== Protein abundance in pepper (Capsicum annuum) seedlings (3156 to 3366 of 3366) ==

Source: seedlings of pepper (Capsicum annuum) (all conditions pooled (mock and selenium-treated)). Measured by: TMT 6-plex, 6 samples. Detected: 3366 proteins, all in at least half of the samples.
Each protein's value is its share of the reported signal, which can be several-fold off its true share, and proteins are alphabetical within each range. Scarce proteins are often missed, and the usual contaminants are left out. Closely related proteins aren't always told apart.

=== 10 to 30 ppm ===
{"gene_name": "rpl20", "accession": "J7H3T5", "protein": "50S ribosomal protein L20, chloroplastic"}
{"gene_name": "rps2", "accession": "J7H9F7", "protein": "30S ribosomal protein S2, chloroplastic"}
{"gene_name": "T459_00089", "accession": "A0A1U8G305", "protein": "Signal recognition particle 19 kDa protein"}
{"gene_name": "T459_00321", "accession": "A0A1U8G5V6", "protein": "Glutathione S-transferase T1"}
{"gene_name": "T459_00951", "accession": "A0A1U8GJQ7", "protein": "UV-B-induced protein At3g17800, chloroplastic"}
{"gene_name": "T459_01061", "accession": "A0A2G3AG22", "protein": "Conserved oligomeric Golgi complex subunit 6"}
{"gene_name": "T459_01478", "accession": "A0A1U8GVG4", "protein": "2'-phosphotransferase"}
{"gene_name": "T459_01861", "accession": "A0A1U8ER63", "protein": "7-dehydrocholesterol reductase"}
{"gene_name": "T459_02151", "accession": "B5LAT4", "protein": "2-oxoisovalerate dehydrogenase subunit beta, mitochondrial"}
{"gene_name": "T459_02395", "accession": "A0A1U8HG33", "protein": "Putative methylesterase 12, chloroplastic"}
{"gene_name": "T459_02590", "accession": "A0A2G3AKJ0", "protein": "Subtilisin-like protease SBT1.9"}
{"gene_name": "T459_02854", "accession": "A0A2G3AL73", "protein": "protein-serine/threonine phosphatase"}
{"gene_name": "T459_03152", "accession": "A0A1U8EA32", "protein": "Putative serine/threonine-protein kinase"}
{"gene_name": "T459_03521", "accession": "A0A2G3AN41", "protein": "Serine carboxypeptidase-like 9"}
{"gene_name": "T459_03664", "accession": "A0A2G3ANH2", "protein": "50S ribosomal protein L2, chloroplastic"}
{"gene_name": "T459_04797", "accession": "A0A2G3A626", "protein": "Putative prolyl 4-hydroxylase 7"}
{"gene_name": "T459_04940", "accession": "A0A2G3A6G3", "protein": "Zinc finger PHD-type domain-containing protein"}
{"gene_name": "T459_05642", "accession": "A0A2G3A8E2", "protein": "DNA-directed RNA polymerase subunit beta"}
{"gene_name": "T459_05699", "accession": "A0A2G3A8L8", "protein": "Beta-galactosidase"}
{"gene_name": "T459_05846", "accession": "A0A1U8FUJ5", "protein": "Beta-glucosidase 46"}
{"gene_name": "T459_06271", "accession": "A0A2G3AAC0", "protein": "Histone H1"}
{"gene_name": "T459_06425", "accession": "A0A2G3AAM2", "protein": "Pyridoxal kinase"}
{"gene_name": "T459_06532", "accession": "A0A1U8FNR5", "protein": "Putative beta-D-xylosidase 6"}
{"gene_name": "T459_06611", "accession": "A0A2G3ABC9", "protein": "Peptidyl-prolyl cis-trans isomerase CYP65"}
{"gene_name": "T459_06700", "accession": "A0A2G3ABH0", "protein": "Transducin/WD40 repeat-like superfamily protein"}
{"gene_name": "T459_06953", "accession": "A0A2G3ACB5", "protein": "THO complex subunit 2"}
{"gene_name": "T459_07397", "accession": "A0A2G2ZTM2", "protein": "DNA-directed RNA polymerase subunit beta"}
{"gene_name": "T459_07465", "accession": "A0A2G2ZTQ9", "protein": "26S proteasome non-ATPase regulatory subunit 1 homolog"}
{"gene_name": "T459_07825", "accession": "A0A1U8G568", "protein": "Electron transfer flavoprotein subunit beta, mitochondrial"}
{"gene_name": "T459_08159", "accession": "A0A2G2ZVQ1", "protein": "Cytochrome P450 71A1-like"}
{"gene_name": "T459_08200", "accession": "A0A2G2ZVU0", "protein": "Glycylpeptide N-tetradecanoyltransferase"}
{"gene_name": "T459_08264", "accession": "A0A1U8G4W0", "protein": "Putative Ufm1-specific protease"}
{"gene_name": "T459_08542", "accession": "A0A1U8G1C4", "protein": "Peptidyl-tRNA hydrolase, mitochondrial"}
{"gene_name": "T459_08661", "accession": "A0A1U8F040", "protein": "Protein PAT1 homolog 1-like"}
{"gene_name": "T459_09587", "accession": "A0A1U8FZ32", "protein": "Matrin-type domain-containing protein"}
{"gene_name": "T459_09641", "accession": "A0A2G2ZZX7", "protein": "Acyl-CoA-binding domain-containing protein 2"}
{"gene_name": "T459_09786", "accession": "A0A2G3A0E4", "protein": "4-coumarate--CoA ligase 1"}
{"gene_name": "T459_09806", "accession": "A0A2G3A0G8", "protein": "Peptide N-acetyl-beta-D-glucosaminyl asparaginase amidase A N-terminal domain-containing protein"}
{"gene_name": "T459_09997", "accession": "A0A2G3A116", "protein": "Antimicrobial protein PN-AMP1"}
{"gene_name": "T459_10020", "accession": "A0A2G3A110", "protein": "DNA-directed RNA polymerase subunit beta"}
{"gene_name": "T459_10050", "accession": "A0A2G3A141", "protein": "4-coumarate--CoA ligase-like 6"}
{"gene_name": "T459_10055", "accession": "A0A2G3A134", "protein": "60S ribosomal protein L17-2"}
{"gene_name": "T459_10399", "accession": "A0A1U8G5J2", "protein": "Eukaryotic translation initiation factor 5A"}
{"gene_name": "T459_10448", "accession": "A0A2G3A292", "protein": "Histone deacetylase"}
{"gene_name": "T459_10573", "accession": "A0A1U8FUW3", "protein": "Flotillin-like protein 2"}
{"gene_name": "T459_10678", "accession": "A0A2G3A2X7", "protein": "GDP-mannose 4,6 dehydratase 2"}
{"gene_name": "T459_10952", "accession": "A0A2G3A3N1", "protein": "Pumilio-like protein 2"}
{"gene_name": "T459_10964", "accession": "A0A2G3A3P8", "protein": "Glutamyl-tRNA reductase-binding protein, chloroplastic"}
{"gene_name": "T459_11521", "accession": "A0A2G2ZM49", "protein": "Caffeoyl-CoA O-methyltransferase"}
{"gene_name": "T459_11571", "accession": "A0A2G2ZMA0", "protein": "Calcium-dependent protein kinase 16"}
{"gene_name": "T459_11770", "accession": "A0A2G2ZMV5", "protein": "SGTA homodimerisation domain-containing protein"}
{"gene_name": "T459_12131", "accession": "A0A2G2ZNX6", "protein": "Uncharacterized protein"}
{"gene_name": "T459_12153", "accession": "A0A1U8GLW9", "protein": "Sucrose transport protein SUC1"}
{"gene_name": "T459_12405", "accession": "A0A2G2ZPQ1", "protein": "Exocyst complex component SEC5B"}
{"gene_name": "T459_12592", "accession": "A0A2G2ZQ91", "protein": "SAP domain-containing protein"}
{"gene_name": "T459_12955", "accession": "A0A2G2ZRA5", "protein": "Uncharacterized protein"}
{"gene_name": "T459_13223", "accession": "A0A1U8GB99", "protein": "Glycosyltransferase"}
{"gene_name": "T459_13245", "accession": "A0A2G2ZS50", "protein": "GYF domain-containing protein"}
{"gene_name": "T459_13397", "accession": "A0A2G2ZSM1", "protein": "Putative NADH dehydrogenase [ubiquinone] 1 alpha subcomplex subunit 5, mitochondrial"}
{"gene_name": "T459_13824", "accession": "A0A1U8GVA9", "protein": "Ras-related protein Rab11A"}
{"gene_name": "T459_13905", "accession": "A0A2G2ZFX7", "protein": "Actin-depolymerizing factor 2"}
{"gene_name": "T459_14736", "accession": "A0A1U8GWX2", "protein": "RanBP2-type domain-containing protein"}
{"gene_name": "T459_16330", "accession": "A0A1U8H3I5", "protein": "tRNA-binding domain-containing protein"}
{"gene_name": "T459_16450", "accession": "A0A2G2Z8S3", "protein": "Chaperone protein ClpB3, mitochondrial"}
{"gene_name": "T459_16584", "accession": "A0A1U8GXC1", "protein": "Delta(1)-pyrroline-2-carboxylate reductase"}
{"gene_name": "T459_16952", "accession": "A0A2G2ZA70", "protein": "Non-haem dioxygenase N-terminal domain-containing protein"}
{"gene_name": "T459_17645", "accession": "A0A2G2ZC58", "protein": "Activating signal cointegrator 1 complex subunit 3"}
{"gene_name": "T459_17897", "accession": "A0A2G2ZD86", "protein": "BAG domain-containing protein"}
{"gene_name": "T459_17965", "accession": "A0A1U8H3N8", "protein": "COP9 signalosome complex subunit 5"}
{"gene_name": "T459_18114", "accession": "A0A2G2ZDI7", "protein": "Histone H2B"}
{"gene_name": "T459_18269", "accession": "A0A1U8H2Q9", "protein": "Scarecrow-like protein 14"}
{"gene_name": "T459_18381", "accession": "A0A2G2ZEA3", "protein": "non-specific serine/threonine protein kinase"}
{"gene_name": "T459_18743", "accession": "A0A2G2Z001", "protein": "Alpha,alpha-trehalose-phosphate synthase"}
{"gene_name": "T459_18934", "accession": "A0A2G2Z071", "protein": "START domain-containing protein"}
{"gene_name": "T459_18945", "accession": "A0A1U8H8P1", "protein": "Transmembrane 9 superfamily member"}
{"gene_name": "T459_19065", "accession": "A0A2G2Z0P3", "protein": "Putative clathrin assembly protein"}
{"gene_name": "T459_19212", "accession": "A0A1U8EZV5", "protein": "VOC domain-containing protein"}
{"gene_name": "T459_19263", "accession": "A0A2G2Z1G1", "protein": "Casein kinase I isoform delta"}
{"gene_name": "T459_19310", "accession": "A0A2G2Z1C5", "protein": "WD-40 repeat-containing protein MSI4"}
{"gene_name": "T459_20029", "accession": "A0A2G2Z3B1", "protein": "Frataxin, mitochondrial"}
{"gene_name": "T459_20175", "accession": "A0A1U8HHX4", "protein": "Two pore calcium channel protein 1"}
{"gene_name": "T459_20429", "accession": "A0A2G2Z4F3", "protein": "Protein VACUOLELESS1"}
{"gene_name": "T459_20496", "accession": "A0A2G2Z4T9", "protein": "50S ribosomal protein L4, chloroplastic"}
{"gene_name": "T459_20610", "accession": "A0A2G2Z4Z6", "protein": "D-amino-acid transaminase, chloroplastic"}
{"gene_name": "T459_21136", "accession": "A0A2G2YVV7", "protein": "Phospholipase SGR2"}
{"gene_name": "T459_21836", "accession": "A0A1U8DVD1", "protein": "CAAX prenyl protease 1-like protein"}
{"gene_name": "T459_22183", "accession": "A0A1U8DTP6", "protein": "EF-hand domain-containing protein"}
{"gene_name": "T459_22187", "accession": "A0A1U8E3M7", "protein": "Putative glucan endo-1,3-beta-glucosidase A6"}
{"gene_name": "T459_22329", "accession": "A0A1U8DU50", "protein": "Phosphoglycerate mutase-like protein AT74H"}
{"gene_name": "T459_22928", "accession": "A0A1U8E5K5", "protein": "Short-chain dehydrogenase TIC 32, chloroplastic"}
{"gene_name": "T459_23362", "accession": "A0A2G2YS35", "protein": "PPPDE domain-containing protein"}
{"gene_name": "T459_23441", "accession": "A0A1U8EDR8", "protein": "LIMR family protein"}
{"gene_name": "T459_23804", "accession": "A0A1U8ED23", "protein": "EF-hand domain-containing protein"}
{"gene_name": "T459_24315", "accession": "A0A2G2YUT8", "protein": "Phosphotransferase"}
{"gene_name": "T459_24326", "accession": "A0A2G2YV83", "protein": "Serine acetyltransferase 5"}
{"gene_name": "T459_24333", "accession": "A0A1U8EAP7", "protein": "60S ribosomal protein L31"}
{"gene_name": "T459_25235", "accession": "A0A2G2YKL3", "protein": "Putative fucosyltransferase-like protein"}
{"gene_name": "T459_25500", "accession": "A0A2G2YKX7", "protein": "Phosphoinositide phospholipase C"}
{"gene_name": "T459_25570", "accession": "A0A2G2YL45", "protein": "Lon N-terminal domain-containing protein"}
{"gene_name": "T459_25853", "accession": "A0A2G2YLW9", "protein": "Uncharacterized protein"}
{"gene_name": "T459_26080", "accession": "A0A2G2YML4", "protein": "2-oxoglutarate-dependent dioxygenase DAO"}
{"gene_name": "T459_26081", "accession": "A0A1U8EAC9", "protein": "S-adenosylmethionine synthase"}
{"gene_name": "T459_26300", "accession": "A0A2G2YN84", "protein": "Cysteine-rich receptor-like protein kinase 25"}
{"gene_name": "T459_27127", "accession": "A0A1U8EUW4", "protein": "Putative 6-phosphogluconolactonase 1"}
{"gene_name": "T459_27195", "accession": "A0A2G2YD88", "protein": "Uncharacterized protein"}
{"gene_name": "T459_27852", "accession": "A0A2G2YF69", "protein": "D-lactate dehydrogenase [cytochrome], mitochondrial"}
{"gene_name": "T459_27918", "accession": "A0A2G2YFS3", "protein": "Conserved oligomeric Golgi complex subunit 7"}
{"gene_name": "T459_28705", "accession": "A0A1U8EV20", "protein": "DNA ligase"}
{"gene_name": "T459_28989", "accession": "A0A2G2Y4B0", "protein": "3(2),5-bisphosphate nucleotidase"}
{"gene_name": "T459_29012", "accession": "A0A2G2Y4A0", "protein": "Cleft lip and palate transmembrane protein 1 homolog"}
{"gene_name": "T459_29439", "accession": "A0A2G2Y5K3", "protein": "Exocyst complex component SEC8"}
{"gene_name": "T459_29620", "accession": "A0A2G2Y610", "protein": "Protein BTR1"}
{"gene_name": "T459_29902", "accession": "A0A1U8G4B8", "protein": "Pentatricopeptide repeat-containing protein, chloroplastic"}
{"gene_name": "T459_30241", "accession": "A0A1U8F4A4", "protein": "Putative aminopyrimidine aminohydrolase, mitochondrial"}
{"gene_name": "T459_30284", "accession": "A0A1U8F2E2", "protein": "ABC transporter D family member 1"}
{"gene_name": "T459_30316", "accession": "A0A1U8EWW1", "protein": "4-alpha-glucanotransferase"}
{"gene_name": "T459_30422", "accession": "A0A2G2Y8B4", "protein": "Crooked neck-like protein 1"}
{"gene_name": "T459_31787", "accession": "A0A2G2Y3T8", "protein": "Plastid division protein PDV2"}
{"gene_name": "T459_32000", "accession": "A0A2G2Y306", "protein": "Bifunctional riboflavin biosynthesis protein RIBA 1, chloroplastic"}
{"gene_name": "T459_32217", "accession": "A0A1U8E820", "protein": "18.5 kDa class I heat shock protein"}
{"gene_name": "T459_32298", "accession": "A0A1U8FJB3", "protein": "Coatomer subunit epsilon"}
{"gene_name": "T459_32401", "accession": "A0A1U8HFZ8", "protein": "Embryo-specific protein ATS3B-like"}
{"gene_name": "T459_32441", "accession": "A0A2G2Y1X9", "protein": "Coiled-coil domain-containing protein 47"}
{"gene_name": "T459_32649", "accession": "A0A2G2Y184", "protein": "Protein HIRA"}
{"gene_name": "T459_32908", "accession": "A0A2G2XTU5", "protein": "DCD domain-containing protein"}
{"gene_name": "T459_32976", "accession": "A0A1U8DUB7", "protein": "Sucrose nonfermenting 4-like protein"}
{"gene_name": "T459_33029", "accession": "A0A1U8DX39", "protein": "DYW domain-containing protein"}
{"gene_name": "T459_33197", "accession": "A0A2G2XZN3", "protein": "Peroxidase"}
{"gene_name": "T459_33386", "accession": "A0A1U8EBY5", "protein": "Histidine-containing phosphotransfer protein 1"}
{"gene_name": "T459_33510", "accession": "B9VRK7", "protein": "Chitinase"}
{"gene_name": "T459_33721", "accession": "A0A2G2XYM0", "protein": "Membrane metalloprotease ARASP, chloroplastic"}
{"gene_name": "T459_33799", "accession": "A0A1U8EY78", "protein": "Glycosyl hydrolase family 32 N-terminal domain-containing protein"}
{"gene_name": "T459_33959", "accession": "A0A2G2XXN3", "protein": "NADPH:adrenodoxin oxidoreductase, mitochondrial"}
{"gene_name": "T459_34139", "accession": "A0A2G2XX03", "protein": "Succinate dehydrogenase subunit 6, mitochondrial"}
{"gene_name": "T459_34143", "accession": "A0A2G2XWY7", "protein": "Putative calcium-binding protein CML19"}
{"gene_name": "T459_34415", "accession": "A0A2G2XW82", "protein": "Damage-control phosphatase ARMT1-like metal-binding domain-containing protein"}
{"gene_name": "T459_34482", "accession": "A0A1U8FUV0", "protein": "RWD domain-containing protein"}
{"gene_name": "T459_34789", "accession": "A0A1U8EE53", "protein": "Vesicle-associated protein 1-4"}
{"gene_name": "T459_35769", "accession": "A0A2G2UWB1", "protein": "Late embryogenesis abundant protein LEA-2 subgroup domain-containing protein"}

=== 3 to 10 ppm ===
{"gene_name": "T459_00719", "accession": "A0A2G3AF27", "description": "GTP-binding protein YPTM2"}
{"gene_name": "T459_00808", "accession": "A0A1U8GIV4", "description": "Putative methyltransferase PMT17"}
{"gene_name": "T459_00954", "accession": "A0A1U8GK65", "description": "Vacuolar protein sorting-associated protein 25"}
{"gene_name": "T459_02201", "accession": "A0A2G3AJB7", "description": "RING-type E3 ubiquitin transferase"}
{"gene_name": "T459_04418", "accession": "A0A1U8FH86", "description": "Uncharacterized protein"}
{"gene_name": "T459_05077", "accession": "A0A2G3A6V3", "description": "Isoamylase 2, chloroplastic"}
{"gene_name": "T459_05177", "accession": "A0A2G3A754", "description": "Urease accessory protein G"}
{"gene_name": "T459_05740", "accession": "A0A1U8FWD5", "description": "Putative NAD(P)H dehydrogenase (Quinone) FQR1-like 1"}
{"gene_name": "T459_06131", "accession": "A0A2G3A9X9", "description": "non-specific serine/threonine protein kinase"}
{"gene_name": "T459_06287", "accession": "A0A2G3AAD3", "description": "Geranylgeranyl pyrophosphate synthase, chloroplastic"}
{"gene_name": "T459_06407", "accession": "A0A1U8FMX3", "description": "Aldehyde dehydrogenase"}
{"gene_name": "T459_06964", "accession": "A0A2G3ACA9", "description": "DUF4005 domain-containing protein"}
{"gene_name": "T459_08642", "accession": "A0A2G2ZX55", "description": "Golgi to ER traffic protein 4 homolog"}
{"gene_name": "T459_09220", "accession": "A0A2G2ZYS0", "description": "Putative cleavage and polyadenylation specificity factor subunit 1"}
{"gene_name": "T459_09688", "accession": "A0A2G3A026", "description": "CDPK-related kinase 3"}
{"gene_name": "T459_09752", "accession": "A0A1U8G642", "description": "Membrane protein of ER body-like protein"}
{"gene_name": "T459_09819", "accession": "A0A2G3A0F5", "description": "Acetylajmalan esterase-like"}
{"gene_name": "T459_10159", "accession": "A0A2G3A1E0", "description": "RINT1-like protein MAG2"}
{"gene_name": "T459_10405", "accession": "A0A1U8FVS9", "description": "LON peptidase N-terminal domain and RING finger protein 1"}
{"gene_name": "T459_10687", "accession": "A0A2G3A317", "description": "Coiled-coil domain-containing protein SCD2"}
{"gene_name": "T459_12322", "accession": "A0A2G2ZPG4", "description": "C3H1-type domain-containing protein"}
{"gene_name": "T459_12323", "accession": "A0A1U8GE15", "description": "Carboxypeptidase"}
{"gene_name": "T459_13380", "accession": "A0A1U8GB90", "description": "Protein SPA, chloroplastic"}
{"gene_name": "T459_13498", "accession": "A0A1U8GJG5", "description": "RING-type E3 ubiquitin transferase"}
{"gene_name": "T459_13507", "accession": "A0A1U8GHM8", "description": "Outer envelope pore protein 21, chloroplastic"}
{"gene_name": "T459_13789", "accession": "A0A1U8GV73", "description": "Protein phosphatase 1 regulatory subunit pprA-like"}
{"gene_name": "T459_14446", "accession": "A0A2G2ZHN3", "description": "Protein PHYLLO, chloroplastic"}
{"gene_name": "T459_15562", "accession": "A0A2G2ZKM5", "description": "Vacuolar protein-sorting-associated protein 33-like protein"}
{"gene_name": "T459_17172", "accession": "A0A1U8H1D7", "description": "Proteinaceous RNase P 1, chloroplastic/mitochondrial"}
{"gene_name": "T459_17528", "accession": "A0A2G2ZBU6", "description": "Clu domain-containing protein"}
{"gene_name": "T459_17867", "accession": "A0A2G2ZD61", "description": "SWIM-type domain-containing protein"}
{"gene_name": "T459_18095", "accession": "A0A2G2ZDF8", "description": "Protein argonaute 1A"}
{"gene_name": "T459_18463", "accession": "A0A2G2ZES5", "description": "Pentatricopeptide repeat-containing protein"}
{"gene_name": "T459_19275", "accession": "A0A2G2Z197", "description": "Serine/threonine-protein kinase HT1"}
{"gene_name": "T459_19820", "accession": "A0A2G2Z2S5", "description": "PB1 domain-containing protein"}
{"gene_name": "T459_20847", "accession": "A0A2G2Z636", "description": "65-kDa microtubule-associated protein 1"}
{"gene_name": "T459_20867", "accession": "A0A1U8HDB7", "description": "Uncharacterized protein"}
{"gene_name": "T459_21274", "accession": "A0A1U8E2S3", "description": "Glycine cleavage system P protein"}
{"gene_name": "T459_21699", "accession": "A0A1U8DSJ1", "description": "Aspartate aminotransferase"}
{"gene_name": "T459_21756", "accession": "A0A2G2YXL4", "description": "Bifunctional protein FolD 4, chloroplastic"}
{"gene_name": "T459_22200", "accession": "A0A1U8HFM2", "description": "Annexin D4-like"}
{"gene_name": "T459_22439", "accession": "A0A2G2YPM0", "description": "Uncharacterized protein"}
{"gene_name": "T459_23115", "accession": "A0A2G2YRG1", "description": "mRNA guanylyltransferase"}
{"gene_name": "T459_24887", "accession": "A0A2G2YJ63", "description": "Single-stranded DNA-binding protein, mitochondrial"}
{"gene_name": "T459_25166", "accession": "A0A2G2YJY2", "description": "Putative terpene synthase 13"}
{"gene_name": "T459_25255", "accession": "A0A2G2YKN3", "description": "Damage-control phosphatase ARMT1-like metal-binding domain-containing protein"}
{"gene_name": "T459_25517", "accession": "A0A2G2YKZ4", "description": "Ethanolamine-phosphate cytidylyltransferase"}
{"gene_name": "T459_26861", "accession": "A0A1U8EM24", "description": "Uncharacterized protein"}
{"gene_name": "T459_27199", "accession": "A0A1U8EUI5", "description": "Protein GDAP2 homolog"}
{"gene_name": "T459_27741", "accession": "A0A1U8EIA7", "description": "Protein kinase domain-containing protein"}
{"gene_name": "T459_28028", "accession": "A0A1U8F3A2", "description": "Transcription factor HBP-1b(C1)"}
{"gene_name": "T459_28543", "accession": "A0A1U8EVP4", "description": "Uncharacterized protein"}
{"gene_name": "T459_28886", "accession": "A0A1U8GPZ5", "description": "Pectinesterase"}
{"gene_name": "T459_29586", "accession": "A0A1U8EUG6", "description": "Uncharacterized protein"}
{"gene_name": "T459_30089", "accession": "A0A1U8EV24", "description": "ABC1 atypical kinase-like domain-containing protein"}
{"gene_name": "T459_30266", "accession": "A0A1U8FCX8", "description": "Peptidase A1 domain-containing protein"}
{"gene_name": "T459_31290", "accession": "A0A2G2YAT4", "description": "protein-histidine N-methyltransferase"}
{"gene_name": "T459_31393", "accession": "A0A1U8F2R0", "description": "Serine/threonine-protein kinase CTR1"}
{"gene_name": "T459_31394", "accession": "A0A1U8ET96", "description": "Nascent polypeptide-associated complex subunit alpha-like UBA domain-containing protein"}
{"gene_name": "T459_32701", "accession": "A0A2G2Y151", "description": "Protein kinase domain-containing protein"}
{"gene_name": "T459_32924", "accession": "A0A1U8GL03", "description": "THO complex subunit 5B"}
{"gene_name": "T459_34044", "accession": "A0A1U8E016", "description": "UspA domain-containing protein"}

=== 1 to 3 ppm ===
{"gene": "T459_06714", "accession": "A0A1U8FQ03", "protein": "cysteine--tRNA ligase"}
{"gene": "T459_19852", "accession": "A0A2G2Z2T2", "protein": "Plant UBX domain-containing protein 5"}
{"gene": "T459_21696", "accession": "A0A1U8DSI7", "protein": "TOM1-like protein 2"}
{"gene": "T459_22418", "accession": "A0A1U8E2K7", "protein": "1-aminocyclopropane-1-carboxylate oxidase-like protein 12"}
{"gene": "T459_22494", "accession": "A0A1U8FDQ1", "protein": "Protein BUD31-like protein"}
{"gene": "T459_27851", "accession": "A0A2G2YF36", "protein": "Beta-D-xylosidase 4"}
{"gene": "T459_31046", "accession": "A0A1U8EUN8", "protein": "Vacuolar-processing enzyme"}
{"gene": "T459_32181", "accession": "A0A1U8E0Q9", "protein": "non-specific serine/threonine protein kinase"}

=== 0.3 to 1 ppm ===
{"gene": "T459_12725", "accession": "A0A2G2ZQM9", "description": "Mediator of RNA polymerase II transcription subunit 28"}
{"gene": "T459_18595", "accession": "A0A1U8H885", "description": "Uncharacterized protein"}